Lipids and pigments in raw Bloomsdale spinach leaves (Spinacia oleracea)

Bloomsdale spinach from grocery stores was rinsed, chopped, freeze-dried and powdered. Hydrophobic compounds such as membrane lipids, pigments and vitamins were measured by reversed-phase liquid chromatography–mass spectrometry in positive ion mode.

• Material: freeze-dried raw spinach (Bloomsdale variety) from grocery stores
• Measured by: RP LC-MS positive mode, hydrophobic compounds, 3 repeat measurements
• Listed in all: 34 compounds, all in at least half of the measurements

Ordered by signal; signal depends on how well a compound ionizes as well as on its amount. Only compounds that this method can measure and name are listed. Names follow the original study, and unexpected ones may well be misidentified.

Pheophytin a; MGDG 18:3_18:3 (tentative); Carotene diol; MGDG 18:3/16:3; alpha-Tocopherol; DGDG 18:3_18:3; PG 16:1_18:3 (tentative); DGDG 16:0/18:3; MGDG 18:2/18:3 (tentative); DGDG 16:0/18:2 (tentative).
MGDG 18:2_18:2 (tentative); DGDG 18:3_16:3; MGDG 16:0_18:3 (tentative); Pheophorbide A; PG 16:0_18:2; MGDG 16:0_18:2 (tentative); DGDG 18:2_18:2 (tentative); gamma-Tocopherol or beta-Tocopherol; PA 16:0_18:3 (tentative); PA 18:2_18:3 (tentative).
PA 18:3_18:3 (tentative); PA 16:0_18:2 (tentative); PA 18:2_18:2 (tentative); DGDG 18:2/18:3 (tentative); PA 18:1_18:2 (tentative); PG 16:0_18:1; MGMG 18:3 (tentative); beta-Cryptoxanthin; Dehydrophytosphingosine (tentative); PA 16:0_18:1.
Sphingadienine; DGMG 18:3 (tentative); Vitamin K1; Linolenoyl ethanolamide: found in 2 of 3.

Pheophytin a and pheophorbide a are chlorophyll breakdown products, and some of them may form during storage and processing of the leaves. Galactolipids carrying 16:3 chains are typical of spinach, which is a 16:3 plant. Alpha-tocopherol and vitamin K1 (phylloquinone) are also detected.